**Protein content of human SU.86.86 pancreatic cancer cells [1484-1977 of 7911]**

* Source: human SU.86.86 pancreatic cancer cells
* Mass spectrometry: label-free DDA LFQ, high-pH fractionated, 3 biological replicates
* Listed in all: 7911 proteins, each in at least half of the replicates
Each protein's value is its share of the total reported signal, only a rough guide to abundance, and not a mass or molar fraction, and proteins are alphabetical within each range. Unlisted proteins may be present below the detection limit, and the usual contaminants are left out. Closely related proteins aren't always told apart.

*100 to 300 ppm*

| gene name | protein |
| --- | --- |
| ABCB6 | ATP-binding cassette sub-family B member 6 |
| ABCF1 | ATP-binding cassette sub-family F member 1 |
| ABCF2 | ATP-binding cassette sub-family F member 2 |
| ACBD3 | Golgi resident protein GCP60 |
| ACOT1 | Acyl-coenzyme A thioesterase 1 |
| ACSL1 | Long-chain-fatty-acid--CoA ligase 1 |
| ACTR1A | Alpha-centractin |
| AKR1C1 | Aldo-keto reductase family 1 member C1 |
| ALDH1B1 | Aldehyde dehydrogenase X, mitochondrial |
| ARID1A | AT-rich interactive domain-containing protein 1A |
| ATAD1 | Outer mitochondrial transmembrane helix translocase |
| ATL2 | Atlastin-2 |
| ATP2C1 | Calcium-transporting ATPase type 2C member 1 |
| ATP6V1H | V-type proton ATPase subunit H |
| BAIAP2L1 | BAR/IMD domain-containing adapter protein 2-like 1 |
| BZW2 | eIF5-mimic protein 1 |
| CARS1 | Cysteine--tRNA ligase, cytoplasmic |
| CD40 | Tumor necrosis factor receptor superfamily member 5 |
| CDK1 | Cyclin-dependent kinase 1 |
| CGAS | Cyclic GMP-AMP synthase |
| CLPTM1L | Lipid scramblase CLPTM1L |
| CNDP2 | Cytosolic non-specific dipeptidase |
| COX5B | Cytochrome c oxidase subunit 5B, mitochondrial |
| COX6C | Cytochrome c oxidase subunit 6C |
| CPNE1 | Copine-1 |
| CPNE8 | Copine-8 |
| CRYZ | Quinone oxidoreductase |
| CSNK2A2 | Casein kinase II subunit alpha' |
| CSRP1 | Cysteine and glycine-rich protein 1 |
| CUL3 | Cullin-3 |
| DAD1 | Dolichyl-diphosphooligosaccharide--protein glycosyltransferase subunit DAD1 |
| DAZAP1 | DAZ-associated protein 1 |
| DFFA | DNA fragmentation factor subunit alpha |
| DHODH | Dihydroorotate dehydrogenase (quinone), mitochondrial |
| DIDO1 | Death-inducer obliterator 1 |
| DNAJC11 | DnaJ homolog subfamily C member 11 |
| ECE1 | Endothelin-converting enzyme 1 |
| EHHADH | Peroxisomal bifunctional enzyme |
| EIF3H | Eukaryotic translation initiation factor 3 subunit H |
| EIF6 | Eukaryotic translation initiation factor 6 |
| EMD | Emerin |
| FERMT3 | Fermitin family homolog 3 |
| FKBP9 | Peptidyl-prolyl cis-trans isomerase FKBP9 |
| GALNT6 | Polypeptide N-acetylgalactosaminyltransferase 6 |
| GATAD2A | Transcriptional repressor p66-alpha |
| GCC2 | GRIP and coiled-coil domain-containing protein 2 |
| GET3 | ATPase GET3 |
| GNL2 | Nucleolar GTP-binding protein 2 |
| GNPNAT1 | Glucosamine 6-phosphate N-acetyltransferase |
| GNS | N-acetylglucosamine-6-sulfatase |
| GOLM1 | Golgi membrane protein 1 |
| GSS | Glutathione synthetase |
| GSTO1 | Glutathione S-transferase omega-1 |
| H2AC21 | Histone H2A type 2-B |
| HADH | Hydroxyacyl-coenzyme A dehydrogenase, mitochondrial |
| HAT1 | Histone acetyltransferase type B catalytic subunit |
| HINT1 | Adenosine 5'-monophosphoramidase HINT1 |
| HINT2 | Adenosine 5'-monophosphoramidase HINT2 |
| HNRNPLL | Heterogeneous nuclear ribonucleoprotein L-like |
| HRAS | GTPase HRas |
| IFI16 | Gamma-interferon-inducible protein 16 |
| IK | Protein Red |
| KDM3B | Lysine-specific demethylase 3B |
| KIF2C | Kinesin-like protein KIF2C |
| LAMP1 | Lysosome-associated membrane glycoprotein 1 |
| LAMTOR1 | Ragulator complex protein LAMTOR1 |
| LAS1L | Ribosomal biogenesis protein LAS1L |
| LEMD2 | LEM domain-containing protein 2 |
| LRBA | Lipopolysaccharide-responsive and beige-like anchor protein |
| LRRC47 | Leucine-rich repeat-containing protein 47 |
| MAT2A | S-adenosylmethionine synthase isoform type-2 |
| ME1 | NADP-dependent malic enzyme |
| MGME1 | Mitochondrial genome maintenance exonuclease 1 |
| MRPL13 | Large ribosomal subunit protein uL13m |
| MRPS12 | Small ribosomal subunit protein uS12m |
| MRPS30 | Large ribosomal subunit protein mL65 |
| MRPS31 | Small ribosomal subunit protein mS31 |
| MRPS7 | Small ribosomal subunit protein uS7m |
| NCAPD2 | Condensin complex subunit 1 |
| NDUFA10 | NADH dehydrogenase [ubiquinone] 1 alpha subcomplex subunit 10, mitochondrial |
| NGDN | Neuroguidin |
| NUP62 | Nuclear pore glycoprotein p62 |
| OSBPL8 | Oxysterol-binding protein-related protein 8 |
| OXCT1 | Succinyl-CoA:3-ketoacid coenzyme A transferase 1, mitochondrial |
| PAFAH1B1 | Platelet-activating factor acetylhydrolase IB subunit beta |
| PCYT1A | Choline-phosphate cytidylyltransferase A |
| PDLIM1 | PDZ and LIM domain protein 1 |
| PDLIM5 | PDZ and LIM domain protein 5 |
| PELP1 | Proline-, glutamic acid- and leucine-rich protein 1 |
| PGRMC2 | Membrane-associated progesterone receptor component 2 |
| PLS1 | Plastin-1 |
| POLD1 | DNA polymerase delta catalytic subunit |
| POLDIP3 | Polymerase delta-interacting protein 3 |
| PPIF | Peptidyl-prolyl cis-trans isomerase F, mitochondrial |
| PPP1R12A | Protein phosphatase 1 regulatory subunit 12A |
| PPP4R3A | Serine/threonine-protein phosphatase 4 regulatory subunit 3A |
| PRC1 | Protein regulator of cytokinesis 1 |
| PREP | Prolyl endopeptidase |
| PRPF31 | U4/U6 small nuclear ribonucleoprotein Prp31 |
| PTGFRN | Prostaglandin F2 receptor negative regulator |
| PUS1 | Pseudouridylate synthase 1 homolog |
| QDPR | Dihydropteridine reductase |
| RAP2B | Ras-related protein Rap-2b |
| RBM12 | RNA-binding protein 12 |
| RBM15 | RNA-binding protein 15 |
| RFC4 | Replication factor C subunit 4 |
| RFC5 | Replication factor C subunit 5 |
| RNASET2 | Ribonuclease T2 |
| RNMT | mRNA cap guanine-N(7) methyltransferase |
| RPL28 | Large ribosomal subunit protein eL28 |
| RPRD2 | Regulation of nuclear pre-mRNA domain-containing protein 2 |
| RPS23 | Small ribosomal subunit protein uS12 |
| RTRAF | RNA transcription, translation and transport factor protein |
| SDF4 | 45 kDa calcium-binding protein |
| SDHB | Succinate dehydrogenase [ubiquinone] iron-sulfur subunit, mitochondrial |
| SEC62 | Translocation protein SEC62 |
| SLC25A1 | Tricarboxylate transport protein, mitochondrial |
| SMARCD2 | SWI/SNF-related matrix-associated actin-dependent regulator of chromatin subfamily D member 2 |
| SNX6 | Sorting nexin-6 |
| SPINT2 | Kunitz-type protease inhibitor 2 |
| SQLE | Squalene monooxygenase |
| SRSF11 | Serine/arginine-rich splicing factor 11 |
| SUMO3 | Small ubiquitin-related modifier 3 |
| SUPT4H1 | Transcription elongation factor SPT4 |
| TNC | Tenascin |
| TRIM4 | E3 ubiquitin-protein ligase TRIM4 |
| TUBB2B | Tubulin beta-2B chain |
| UBA6 | Ubiquitin-like modifier-activating enzyme 6 |
| UBQLN1 | Ubiquilin-1 |
| UFM1 | Ubiquitin-fold modifier 1 |
| UGP2 | UTP--glucose-1-phosphate uridylyltransferase |
| UTP18 | U3 small nucleolar RNA-associated protein 18 homolog |
| VIRMA | Protein virilizer homolog |
| VTI1B | Vesicle transport through interaction with t-SNAREs homolog 1B |
| XAB2 | Pre-mRNA-splicing factor SYF1 |
| YES1 | Tyrosine-protein kinase Yes |
| ZC3H4 | Zinc finger CCCH domain-containing protein 4 |
| ZNHIT6 | Box C/D snoRNA protein 1 |

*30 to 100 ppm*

| gene | description |
| --- | --- |
| ACAT2 | Acetyl-CoA acetyltransferase, cytosolic |
| ACOT7 | Cytosolic acyl coenzyme A thioester hydrolase |
| ACTR2 | Actin-related protein 2 |
| ADAM8 | Disintegrin and metalloproteinase domain-containing protein 8 |
| ADD1 | Alpha-adducin |
| ADD3 | Gamma-adducin |
| ADGRG1 | Adhesion G-protein coupled receptor G1 |
| ADRM1 | Proteasomal ubiquitin receptor ADRM1 |
| ADSL | Adenylosuccinate lyase |
| AKAP9 | A-kinase anchor protein 9 |
| ALG2 | Alpha-1,3/1,6-mannosyltransferase ALG2 |
| ANKHD1 | Ankyrin repeat and KH domain-containing protein 1 |
| ANXA7 | Annexin A7 |
| APP | Amyloid-beta precursor protein |
| APRT | Adenine phosphoribosyltransferase |
| ARF6 | ADP-ribosylation factor 6 |
| ARHGAP1 | Rho GTPase-activating protein 1 |
| ARPC5 | Actin-related protein 2/3 complex subunit 5 |
| ASS1 | Argininosuccinate synthase |
| ATAD2 | ATPase family AAA domain-containing protein 2 |
| ATP5F1D | ATP synthase F(1) complex subunit delta, mitochondrial |
| ATP5PB | ATP synthase peripheral stalk subunit b, mitochondrial |
| ATP6V0D1 | V-type proton ATPase subunit d 1 |
| AUP1 | Lipid droplet-regulating VLDL assembly factor AUP1 |
| BAG2 | BAG family molecular chaperone regulator 2 |
| BCS1L | Mitochondrial chaperone BCS1 |
| BHLHA15 | Class A basic helix-loop-helix protein 15 |
| BRD2 | Bromodomain-containing protein 2 |
| BRD4 | Bromodomain-containing protein 4 |
| CAB39 | Calcium-binding protein 39 |
| CD2AP | CD2-associated protein |
| CD81 | CD81 antigen |
| CDC27 | Cell division cycle protein 27 homolog |
| CDH2 | Cadherin-2 |
| CDK12 | Cyclin-dependent kinase 12 |
| CELF1 | CUGBP Elav-like family member 1 |
| CEP170 | Centrosomal protein of 170 kDa |
| CERS2 | Ceramide synthase 2 |
| CFL2 | Cofilin-2 |
| CHD2 | Chromodomain-helicase-DNA-binding protein 2 |
| CHTF18 | Chromosome transmission fidelity protein 18 homolog |
| CISD2 | CDGSH iron-sulfur domain-containing protein 2 |
| CLASP1 | CLIP-associating protein 1 |
| CLDN3 | Claudin-3 |
| CLUH | Clustered mitochondria protein homolog |
| CMPK1 | UMP-CMP kinase |
| COG1 | Conserved oligomeric Golgi complex subunit 1 |
| COG2 | Conserved oligomeric Golgi complex subunit 2 |
| COG4 | Conserved oligomeric Golgi complex subunit 4 |
| COPS5 | COP9 signalosome complex subunit 5 |
| COTL1 | Coactosin-like protein |
| COX6B1 | Cytochrome c oxidase subunit 6B1 |
| CPVL | Probable serine carboxypeptidase CPVL |
| CRABP2 | Cellular retinoic acid-binding protein 2 |
| CRKL | Crk-like protein |
| CSNK1A1 | Casein kinase I isoform alpha |
| CSNK2B | Casein kinase II subunit beta |
| CSTF1 | Cleavage stimulation factor subunit 1 |
| CUX1 | Homeobox protein cut-like 1 |
| CYB5R1 | NADH-cytochrome b5 reductase 1 |
| DCAF13 | DDB1- and CUL4-associated factor 13 |
| DCPS | m7GpppX diphosphatase |
| DDAH1 | N(G),N(G)-dimethylarginine dimethylaminohydrolase 1 |
| DDX19A | ATP-dependent RNA helicase DDX19A |
| DDX41 | Probable ATP-dependent RNA helicase DDX41 |
| DDX50 | ATP-dependent RNA helicase DDX50 |
| DDX52 | Probable ATP-dependent RNA helicase DDX52 |
| DHRS3 | Short-chain dehydrogenase/reductase 3 |
| DHX16 | Pre-mRNA-splicing factor ATP-dependent RNA helicase DHX16 |
| DHX38 | Pre-mRNA-splicing factor ATP-dependent RNA helicase PRP16 |
| DLG1 | Disks large homolog 1 |
| DNAJB1 | DnaJ homolog subfamily B member 1 |
| DNAJC7 | DnaJ homolog subfamily C member 7 |
| DOCK7 | Dedicator of cytokinesis protein 7 |
| DTYMK | Thymidylate kinase |
| DUT | Deoxyuridine 5'-triphosphate nucleotidohydrolase, mitochondrial |
| ECI1 | Enoyl-CoA delta isomerase 1, mitochondrial |
| ECPAS | Proteasome adapter and scaffold protein ECM29 |
| EIF3K | Eukaryotic translation initiation factor 3 subunit K |
| EIF4B | Eukaryotic translation initiation factor 4B |
| EIF4E | Eukaryotic translation initiation factor 4E |
| ELOC | Elongin-C |
| ENOPH1 | Enolase-phosphatase E1 |
| EPS15 | Epidermal growth factor receptor substrate 15 |
| ERAP2 | Endoplasmic reticulum aminopeptidase 2 |
| ESF1 | ESF1 homolog |
| EXOSC3 | Exosome complex component RRP40 |
| FAM136A | Protein FAM136A |
| FAM193A | Protein FAM193A |
| FAM3C | Protein FAM3C |
| FAM50A | Protein FAM50A |
| FKBP8 | Peptidyl-prolyl cis-trans isomerase FKBP8 |
| FN1 | Fibronectin |
| FXR2 | RNA-binding protein FXR2 |
| GAA | Lysosomal alpha-glucosidase |
| GADD45GIP1 | Large ribosomal subunit protein mL64 |
| GEMIN5 | Gem-associated protein 5 |
| GLO1 | Lactoylglutathione lyase |
| GLYR1 | Cytokine-like nuclear factor N-PAC |
| GNA11 | Guanine nucleotide-binding protein subunit alpha-11 |
| GOLIM4 | Golgi integral membrane protein 4 |
| GOPC | Golgi-associated PDZ and coiled-coil motif-containing protein |
| GORASP2 | Golgi reassembly-stacking protein 2 |
| GPKOW | G-patch domain and KOW motifs-containing protein |
| GPS1 | COP9 signalosome complex subunit 1 |
| GRHL2 | Grainyhead-like protein 2 homolog |
| GRWD1 | Glutamate-rich WD repeat-containing protein 1 |
| GSPT1 | Eukaryotic peptide chain release factor GTP-binding subunit ERF3A |
| GSR | Glutathione reductase, mitochondrial |
| GSTK1 | Glutathione S-transferase kappa 1 |
| GTF2F1 | General transcription factor IIF subunit 1 |
| GTF3C4 | General transcription factor 3C polypeptide 4 |
| GTPBP10 | GTP-binding protein 10 |
| H2AX | Histone H2AX |
| HDAC2 | Histone deacetylase 2 |
| HEXIM1 | Protein HEXIM1 |
| HIBADH | 3-hydroxyisobutyrate dehydrogenase, mitochondrial |
| HIBCH | 3-hydroxyisobutyryl-CoA hydrolase, mitochondrial |
| HIP1 | Huntingtin-interacting protein 1 |
| HMGB3 | High mobility group protein B3 |
| HMGCL | Hydroxymethylglutaryl-CoA lyase, mitochondrial |
| HMGCS1 | Hydroxymethylglutaryl-CoA synthase, cytoplasmic |
| HSPB1 | Heat shock protein beta-1 |
| IDH1 | Isocitrate dehydrogenase [NADP] cytoplasmic |
| IKBIP | Inhibitor of nuclear factor kappa-B kinase-interacting protein |
| INTS14 | Integrator complex subunit 14 |
| IPO4 | Importin-4 |
| IRF2BP2 | Interferon regulatory factor 2-binding protein 2 |
| ISG15 | Ubiquitin-like protein ISG15 |
| IWS1 | Protein IWS1 homolog |
| JCAD | Junctional cadherin 5-associated protein |
| KATNAL2 | Katanin p60 ATPase-containing subunit A-like 2 |
| KIF22 | Kinesin-like protein KIF22 |
| KIF23 | Kinesin-like protein KIF23 |
| KIF2A | Kinesin-like protein KIF2A |
| KIF4A | Chromosome-associated kinesin KIF4A |
| KMT2A | Histone-lysine N-methyltransferase 2A |
| KPNA3 | Importin subunit alpha-4 |
| KRAS | GTPase KRas |
| KRR1 | KRR1 small subunit processome component homolog |
| LARP7 | La-related protein 7 |
| LCK | Tyrosine-protein kinase Lck |
| LGALS1 | Galectin-1 |
| LIG3 | DNA ligase 3 |
| LMAN2L | VIP36-like protein |
| LRRC40 | Leucine-rich repeat-containing protein 40 |
| LRRC8A | Volume-regulated anion channel subunit LRRC8A |
| LSG1 | Large subunit GTPase 1 homolog |
| LSM2 | U6 snRNA-associated Sm-like protein LSm2 |
| LUC7L2 | Putative RNA-binding protein Luc7-like 2 |
| LUC7L3 | Luc7-like protein 3 |
| M6PR | Cation-dependent mannose-6-phosphate receptor |
| MAD1L1 | Mitotic spindle assembly checkpoint protein MAD1 |
| MAOA | Amine oxidase [flavin-containing] A |
| MAPK9 | Mitogen-activated protein kinase 9 |
| MARCKSL1 | MARCKS-related protein |
| MAVS | Mitochondrial antiviral-signaling protein |
| MCAT | Malonyl-CoA-acyl carrier protein transacylase, mitochondrial |
| MED14 | Mediator of RNA polymerase II transcription subunit 14 |
| METTL3 | N(6)-adenosine-methyltransferase catalytic subunit METTL3 |
| MFN2 | Mitofusin-2 |
| MICOS13 | MICOS complex subunit MIC13 |
| MIPEP | Mitochondrial intermediate peptidase |
| MORF4L1 | Mortality factor 4-like protein 1 |
| MRPL28 | Large ribosomal subunit protein bL28m |
| MRPL38 | Large ribosomal subunit protein mL38 |
| MRPL39 | Large ribosomal subunit protein mL39 |
| MRPL4 | Large ribosomal subunit protein uL4m |
| MRPL40 | Large ribosomal subunit protein mL40 |
| MRPL41 | Large ribosomal subunit protein mL41 |
| MRPL44 | Large ribosomal subunit protein mL44 |
| MRPL46 | Large ribosomal subunit protein mL46 |
| MRPL9 | Large ribosomal subunit protein bL9m |
| MRPS17 | Small ribosomal subunit protein uS17m |
| MRPS23 | Small ribosomal subunit protein mS23 |
| MRPS9 | Small ribosomal subunit protein uS9m |
| MYO18A | Unconventional myosin-XVIIIa |
| MYO1E | Unconventional myosin-Ie |
| NADK2 | NAD kinase 2, mitochondrial |
| NAE1 | NEDD8-activating enzyme E1 regulatory subunit |
| NAGK | N-acetyl-D-glucosamine kinase |
| NANS | N-acetylneuraminate-9-phosphate synthase |
| NARS1 | Asparagine--tRNA ligase, cytoplasmic |
| NBN | Nibrin |
| NCAPG | Condensin complex subunit 3 |
| NCSTN | Nicastrin |
| NDC1 | Nucleoporin NDC1 |
| NDUFA6 | NADH dehydrogenase [ubiquinone] 1 alpha subcomplex subunit 6 |
| NEDD8 | Ubiquitin-like protein NEDD8 |
| NFE2L1 | Endoplasmic reticulum membrane sensor NFE2L1 |
| NFXL1 | NF-X1-type zinc finger protein NFXL1 |
| NHP2 | H/ACA ribonucleoprotein complex subunit 2 |
| NIBAN2 | Protein Niban 2 |
| NIPBL | Nipped-B-like protein |
| NME3 | Nucleoside diphosphate kinase 3 |
| NOL9 | Polynucleotide 5'-hydroxyl-kinase NOL9 |
| NOP53 | Ribosome biogenesis protein NOP53 |
| NPLOC4 | Nuclear protein localization protein 4 homolog |
| NPTN | Neuroplastin |
| NSUN5 | 28S rRNA (cytosine-C(5))-methyltransferase |
| NT5DC1 | 5'-nucleotidase domain-containing protein 1 |
| NT5DC3 | 5'-nucleotidase domain-containing protein 3 |
| NUCKS1 | Nuclear ubiquitous casein and cyclin-dependent kinase substrate 1 |
| NUDC | Nuclear migration protein nudC |
| NUDCD1 | NudC domain-containing protein 1 |
| NUP85 | Nuclear pore complex protein Nup85 |
| OGFR | Opioid growth factor receptor |
| P4HA1 | Prolyl 4-hydroxylase subunit alpha-1 |
| PACSIN2 | Protein kinase C and casein kinase substrate in neurons protein 2 |
| PALS2 | Protein PALS2 |
| PAM16 | Mitochondrial import inner membrane translocase subunit TIM16 |
| PAPSS1 | Bifunctional 3'-phosphoadenosine 5'-phosphosulfate synthase 1 |
| PARN | Poly(A)-specific ribonuclease PARN |
| PARP14 | Protein mono-ADP-ribosyltransferase PARP14 |
| PARP2 | Poly [ADP-ribose] polymerase 2 |
| PATJ | InaD-like protein |
| PBRM1 | Protein polybromo-1 |
| PCM1 | Pericentriolar material 1 protein |
| PDCD10 | Programmed cell death protein 10 |
| PEX14 | Peroxisomal membrane protein PEX14 |
| PGAP1 | GPI inositol-deacylase |
| PGM2 | Phosphopentomutase |
| PIGS | GPI-anchor transamidase component PIGS |
| PIGT | GPI-anchor transamidase component PIGT |
| PIK3C2A | Phosphatidylinositol 4-phosphate 3-kinase C2 domain-containing subunit alpha |
| PITPNB | Phosphatidylinositol transfer protein beta isoform |
| PKN2 | Serine/threonine-protein kinase N2 |
| PLD1 | Phospholipase D1 |
| PLEKHA6 | Pleckstrin homology domain-containing family A member 6 |
| PLOD2 | Procollagen-lysine,2-oxoglutarate 5-dioxygenase 2 |
| PLP2 | Proteolipid protein 2 |
| POGLUT3 | Protein O-glucosyltransferase 3 |
| POLA1 | DNA polymerase alpha catalytic subunit |
| PON2 | Serum paraoxonase/arylesterase 2 |
| PPP1R18 | Phostensin |
| PPP1R7 | Protein phosphatase 1 regulatory subunit 7 |
| PPP1R8 | Nuclear inhibitor of protein phosphatase 1 |
| PPT1 | Palmitoyl-protein thioesterase 1 |
| PREB | Guanine nucleotide-exchange factor SEC12 |
| PRKAR2A | cAMP-dependent protein kinase type II-alpha regulatory subunit |
| PRKRA | Interferon-inducible double-stranded RNA-dependent protein kinase activator A |
| PROM1 | Prominin-1 |
| PRP4K | Serine/threonine-protein kinase PRP4 homolog |
| PSMB2 | Proteasome subunit beta type-2 |
| PSMB6 | Proteasome subunit beta type-6 |
| PSMB7 | Proteasome subunit beta type-7 |
| PSME4 | Proteasome activator complex subunit 4 |
| PTGS2 | Prostaglandin G/H synthase 2 |
| PTK2 | Focal adhesion kinase 1 |
| PTK7 | Inactive tyrosine-protein kinase 7 |
| PTPN2 | Tyrosine-protein phosphatase non-receptor type 2 |
| PTRH2 | Peptidyl-tRNA hydrolase 2, mitochondrial |
| PURA | Transcriptional activator protein Pur-alpha |
| RAB11FIP1 | Rab11 family-interacting protein 1 |
| RAB35 | Ras-related protein Rab-35 |
| RAB43 | Ras-related protein Rab-43 |
| RACGAP1 | Rac GTPase-activating protein 1 |
| RAE1 | mRNA export factor RAE1 |
| RASA1 | Ras GTPase-activating protein 1 |
| RB1 | Retinoblastoma-associated protein |
| RBM10 | RNA-binding protein 10 |
| RBM26 | RNA-binding protein 26 |
| RBM47 | RNA-binding protein 47 |
| RBMS2 | RNA-binding motif, single-stranded-interacting protein 2 |
| RDX | Radixin |
| RETSAT | All-trans-retinol 13,14-reductase |
| RFC1 | Replication factor C subunit 1 |
| RHOC | Rho-related GTP-binding protein RhoC |
| RIOX2 | Ribosomal oxygenase 2 |
| RMDN1 | Regulator of microtubule dynamics protein 1 |
| RMDN3 | Regulator of microtubule dynamics protein 3 |
| RNPS1 | RNA-binding protein with serine-rich domain 1 |
| ROCK2 | Rho-associated protein kinase 2 |
| RPP30 | Ribonuclease P protein subunit p30 |
| SAFB | Scaffold attachment factor B1 |
| SCCPDH | Saccharopine dehydrogenase-like oxidoreductase |
| SCRN1 | Secernin-1 |
| SDF2L1 | Stromal cell-derived factor 2-like protein 1 |
| SEC13 | Protein SEC13 homolog |
| SEC16A | Protein transport protein Sec16A |
| SEC23A | Protein transport protein Sec23A |
| SEC61B | Protein transport protein Sec61 subunit beta |
| SEH1L | Nucleoporin SEH1 |
| SEL1L | Protein sel-1 homolog 1 |
| SEL1L3 | Protein sel-1 homolog 3 |
| SERPINB5 | Serpin B5 |
| SFXN3 | Sideroflexin-3 |
| SGPL1 | Sphingosine-1-phosphate lyase 1 |
| SIPA1L3 | Signal-induced proliferation-associated 1-like protein 3 |
| SKP1 | S-phase kinase-associated protein 1 |
| SLC16A3 | Monocarboxylate transporter 4 |
| SLC4A1AP | Kanadaptin |
| SMARCB1 | SWI/SNF-related matrix-associated actin-dependent regulator of chromatin subfamily B member 1 |
| SMC6 | Structural maintenance of chromosomes protein 6 |
| SMPD4 | Sphingomyelin phosphodiesterase 4 |
| SMS | Spermine synthase |
| SNRPE | Small nuclear ribonucleoprotein E |
| SNX3 | Sorting nexin-3 |
| SNX9 | Sorting nexin-9 |
| SOAT1 | Sterol O-acyltransferase 1 |
| SP100 | Nuclear autoantigen Sp-100 |
| SRM | Spermidine synthase |
| SRPK1 | SRSF protein kinase 1 |
| SSR4 | Translocon-associated protein subunit delta |
| STMN1 | Stathmin |
| STRN | Striatin |
| STT3B | Dolichyl-diphosphooligosaccharide--protein glycosyltransferase subunit STT3B |
| STX5 | Syntaxin-5 |
| STX7 | Syntaxin-7 |
| SUCLG1 | Succinate--CoA ligase [ADP/GDP-forming] subunit alpha, mitochondrial |
| SUN2 | SUN domain-containing protein 2 |
| SYNE2 | Nesprin-2 |
| TACO1 | Translational activator of cytochrome c oxidase 1 |
| TAOK3 | Serine/threonine-protein kinase TAO3 |
| TFB1M | Dimethyladenosine transferase 1, mitochondrial |
| THOC1 | THO complex subunit 1 |
| THOC6 | THO complex subunit 6 |
| TIA1 | Cytotoxic granule associated RNA binding protein TIA1 |
| TM9SF1 | Transmembrane 9 superfamily member 1 |
| TMCO1 | Calcium load-activated calcium channel |
| TMX2 | Thioredoxin-related transmembrane protein 2 |
| TNFAIP2 | Tumor necrosis factor alpha-induced protein 2 |
| TOMM20 | Mitochondrial import receptor subunit TOM20 homolog |
| TOR1AIP2 | Torsin-1A-interacting protein 2 |
| TPBG | Trophoblast glycoprotein |
| TPP1 | Tripeptidyl-peptidase 1 |
| TRA2A | Transformer-2 protein homolog alpha |
| TRIM33 | E3 ubiquitin-protein ligase TRIM33 |
| TUBA4A | Tubulin alpha-4A chain |
| TUBB6 | Tubulin beta-6 chain |
| TWF1 | Twinfilin-1 |
| TXNL1 | Thioredoxin-like protein 1 |
| TXNRD2 | Thioredoxin reductase 2, mitochondrial |
| UBE2K | Ubiquitin-conjugating enzyme E2 K |
| UBE2L3 | Ubiquitin-conjugating enzyme E2 L3 |
| UBE4A | Ubiquitin conjugation factor E4 A |
| UBXN7 | UBX domain-containing protein 7 |
| UCHL5 | Ubiquitin carboxyl-terminal hydrolase isozyme L5 |
| UFSP2 | Ufm1-specific protease 2 |
| UHRF1 | E3 ubiquitin-protein ligase UHRF1 |
| UMPS | Uridine 5'-monophosphate synthase |
| UQCRH | Cytochrome b-c1 complex subunit 6, mitochondrial |
| UXS1 | UDP-glucuronic acid decarboxylase 1 |
| VCPIP1 | Deubiquitinating protein VCPIP1 |
| VPS45 | Vacuolar protein sorting-associated protein 45 |
| WDR18 | WD repeat-containing protein 18 |
| WDR74 | WD repeat-containing protein 74 |
| WDR77 | Methylosome protein WDR77 |
| WFS1 | Wolframin |
| YKT6 | Synaptobrevin homolog YKT6 |
| ZC3H15 | Zinc finger CCCH domain-containing protein 15 |
| ZC3H18 | Zinc finger CCCH domain-containing protein 18 |
| ZCCHC8 | Zinc finger CCHC domain-containing protein 8 |
| ZDHHC13 | Palmitoyltransferase ZDHHC13 |
| ZMYND8 | MYND-type zinc finger-containing chromatin reader ZMYND8 |
| ZNF185 | Zinc finger protein 185 |